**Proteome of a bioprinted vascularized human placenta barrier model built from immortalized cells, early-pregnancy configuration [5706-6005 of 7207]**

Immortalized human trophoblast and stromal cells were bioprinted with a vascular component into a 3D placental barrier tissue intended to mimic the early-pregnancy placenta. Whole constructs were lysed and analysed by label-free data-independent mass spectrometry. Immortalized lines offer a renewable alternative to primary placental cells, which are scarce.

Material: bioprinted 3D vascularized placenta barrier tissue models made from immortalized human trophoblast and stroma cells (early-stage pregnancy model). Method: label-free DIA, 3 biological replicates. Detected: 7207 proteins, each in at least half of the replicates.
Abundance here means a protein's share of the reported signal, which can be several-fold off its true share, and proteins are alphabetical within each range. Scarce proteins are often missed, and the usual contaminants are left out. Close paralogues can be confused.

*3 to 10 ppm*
ABHD5; ABL2; ANAPC10; ANGPTL3; ANKRD27; ANXA8; AP5B1; APBB1; ATG12; ATG4A; B3GNT2; BAZ1A; BCL10; BSCL2; BSPRY; BUD23; C12orf57; CALCRL; CAMK2B; CARNMT1.
CASP2; CAV2; CCDC59; CCNA2; CDAN1; CDC34; CDH2; CERS5; CHCHD1; CHSY1; CLSTN3; COL5A2; COMMD10; COQ8B; CSNK1G1; CYB5R2; DDR2; DDX11; DHRS9; DNAJB14.
DVL2; EEIG2; EFCAB14; EIF1AY; EMB; ERVMER34-1; EZH2; FARP2; FAS; FBXW9; FCHSD1; FITM2; FTSJ1; GALNT12; GATM; GEMIN6; GFOD2; GNL3L; GPSM1; GRAMD1A.
GTPBP3; HDAC8; HDDC2; HMBS; HMGA2; HOMER3; IFT88; IL18; ITPRID2; KANK3; KAT8; KDM5C; KIF5C; KLHL11; LENG8; LRIF1; MAN1C1; MATN3; MCRIP1; MFSD6.
MISP; MPP7; MRPS33; MT-CO1; MTCL1; MTERF4; MYO19; MYORG; N4BP2; NDUFS4; NDUFS6; NFIC; NKAP; NSMCE1; NSMCE4A; ORC6; OSBPL1A; PAGE4; PAK1; PARL.
PARP12; PCDH12; PDE8A; PEX13; PEX19; POLR2D; POLR3D; POLR3F; PRMT9; PRXL2B; PSTPIP2; PTPRJ; PXK; RAD9A; REL; RGS19; RHBDD2; RPP14; RUSC1; SAMD4A.
SCAPER; SECISBP2L; SETD1A; SFXN4; SIN3B; SIRT6; SKAP2; SLC1A6; SLC25A30; SLC26A6; SLC35F2; SMCR8; SNX13; SPG7; SRFBP1; SRPX2; STC2; STX2; SUFU; SUPT4H1.
TASOR; TAX1BP1; TBC1D20; TDRD3; TEFM; THBS2; TLE1; TM2D1; TNFSF10; TNIK; TOMM40L; TPPP3; TRAPPC2B; TRMU; TSC1; TSTD1; TTC17; TTC9C; TTPAL; TUBGCP5.
TUT4; UBE2E3; UBE2T; ULK3; UNC13B; UNC5B; URGCP; VEZT; WDR89; XYLB; YTHDC1; ZBED1; ZBTB10; ZC3H13; ZFTRAF1; ZMYM2; ZMYM4; ZNF687.

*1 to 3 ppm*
ACAD10; ALAS1; ARHGAP8; ATG13; ATP7A; CAMK1; CAMSAP1; CAMSAP3; CAPN5; CCDC50; CELSR1; CEP44; CHRAC1; CMC2; CNOT4; COMMD8; COQ7.
CPA4; CPSF4; CSF1R; CSNK1G3; CUTA; CYB5R4; DCAF11; DDX52; DHRS3; DLG5; DOLK; DSCC1; DUS1L; ELAPOR2; ELL; ENTPD6; ESPL1.
F2R; FBXL15; FBXO21; FBXO30; GAB1; GIMAP6; GMFG; GREB1L; HACD2; INPP5K; ITM2C; JMJD1C; LGALS9; LONP2; LSM14B; MAP3K1; MBOAT2.
MED18; MIGA1; MIS18A; MLF2; MRM1; MRPL28; MT2A; MUL1; MXRA7; NAB2; NANP; NDUFB7; NEGR1; NFYC; NOL7; NOM1; NSA2.
NUP50; ORAI1; PCM1; PDGFRA; PDSS2; PFDN1; PHLDA3; PJA2; PLEK2; PLEKHM2; PLXDC2; PMS2; POLI; POLR1D; PPP2R5B; PTOV1; RASAL2.
RBM33; RELB; REXO4; RGP1; RING1; ROBO1; RPP25; RRP8; SFXN2; SH2D3A; SHANK2; SLC15A4; SLC25A16; SLC4A4; SMAP1; SMG6; SPECC1.
TBXAS1; TCEA3; TEX2; THEM4; THEMIS2; TIMM8B; TMEM177; TMEM62; TMEM68; TNS4; TRUB1; UBL4A; UGCG; UNC119; URI1; USP43; USP53.
WRAP53; ZNF330; ZNF512B.